== Rhodanese-like protein (TEF4), Chlamydomonas reinhardtii ==

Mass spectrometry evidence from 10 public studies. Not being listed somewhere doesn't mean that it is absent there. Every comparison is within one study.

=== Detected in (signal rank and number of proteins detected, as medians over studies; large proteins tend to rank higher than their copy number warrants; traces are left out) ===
- cultured cells; rank 670 of 1900 (9 studies, middle half 360 to 750)

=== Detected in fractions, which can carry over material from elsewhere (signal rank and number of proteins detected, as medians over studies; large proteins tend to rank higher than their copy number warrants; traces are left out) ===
- cultured cells, thylakoid membranes; rank 180 of 1300 (1 study)

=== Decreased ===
- Chlamydomonas reinhardtii cells grown photoautotrophically in TP medium (strains CC-124, CC-125 and CC-4375 IFT46::YFP); high light for 24 h vs normal light: 2× (n=12)